FAS1 domain-containing protein YDR262W (YDR262W), Saccharomyces cerevisiae

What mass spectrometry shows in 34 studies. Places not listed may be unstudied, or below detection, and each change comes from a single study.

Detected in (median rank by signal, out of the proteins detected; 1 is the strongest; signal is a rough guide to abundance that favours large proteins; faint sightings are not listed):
- cultured cells; #1900 of 3500 (27 studies, middle half 1400 to 2400)

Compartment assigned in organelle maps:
- vacuole; yeast cells

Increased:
- tunicamycin (4 h) vs untreated — wild-type Saccharomyces cerevisiae cells grown in SCD medium — 7.7x (n=4)
- tunicamycin (4 h) vs untreated, in rpn4 deletion cells — wild-type Saccharomyces cerevisiae cells grown in SCD medium — 4.4x (n=4)
- ups1Δ vs wild type — Saccharomyces cerevisiae cells grown in synthetic complete glucose medium — 1.8x (n=4)
- 42 °C for 60 min vs 25 °C, wild type — Saccharomyces cerevisiae cells — 3x (n=3)
- 5 h vs 0 h in sporulation medium — diploid SK1 budding yeast cells — 1.7x (n=3)
- 8 mM DTT (2 h) vs untreated — whole-cell homogenate of Saccharomyces cerevisiae (strain SSY122) cells grown in SCD medium — 4.3x (n=3)
- 2 ug/ml tunicamycin (3 h) vs untreated — whole-cell homogenate of Saccharomyces cerevisiae (strain SSY122) cells grown in SCD medium — 4.4x (n=3)
- PSD1 overexpression import stress vs no stress — whole-cell lysates of W303 yeast expressing V5-Pdr3 — 1.5x (n=3)
- glucose starvation in SC medium for 20 h vs exponential growth in glucose medium — haploid Saccharomyces cerevisiae cells grown in SCD medium — 1.7x (n=4)
- prior heat shock vs no heat shock, 1 h glucose starvation — haploid Saccharomyces cerevisiae cells grown in SCD medium — 1.7x (n=4)
- prior heat shock vs no heat shock, 20 h glucose starvation — haploid Saccharomyces cerevisiae cells grown in SCD medium — 1.9x (n=4)
- prior heat shock vs no heat shock, 20 h glucose starvation with antimycin A — haploid Saccharomyces cerevisiae cells grown in SCD medium — 1.6x (n=4)

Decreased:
- two-compartment scale-down system with glucose gradients vs single well-mixed chemostat — glucose-limited chemostat cultures of Saccharomyces cerevisiae CEN.PK113-7D — 2.4x (n=18)
- Zeocin vs untreated, in wild-type cells — whole-cell extract of alpha-factor G1-arrested Saccharomyces cerevisiae cells — 1.4x (n=3)
- Zeocin vs untreated, in arp8 deletion cells — whole-cell extract of alpha-factor G1-arrested Saccharomyces cerevisiae cells — 1.7x (n=3)
- Hsf1 depletion with Msn2/Msn4 deletion vs wild type, at 42 °C for 60 min — Saccharomyces cerevisiae cells — 2.6x (n=3)
- 30 min recovery vs YPE growth, wild type — Saccharomyces cerevisiae cells — 1.5x (n=3)
- 2 h recovery vs YPE growth, wild type — Saccharomyces cerevisiae cells — 3.2x (n=3)
- pho81 deletion vs wild type, both under phosphate starvation — Saccharomyces cerevisiae W303-derived yeast cells — 1.7x (n=3)
- atg13 deletion vs wild type, both under nitrogen starvation — Saccharomyces cerevisiae W303-derived yeast cells — 4.8x (n=3)
- atg13 pho81 double deletion vs wild type, both under nitrogen starvation — Saccharomyces cerevisiae W303-derived yeast cells — 2.7x (n=3)
- oleate vs glucose as carbon source — whole cells of Saccharomyces cerevisiae strain BY4741 — 1.6x (n=4)
- antimycin A vs no antimycin A, 20 h glucose starvation — haploid Saccharomyces cerevisiae cells grown in SCD medium — 1.8x (n=4)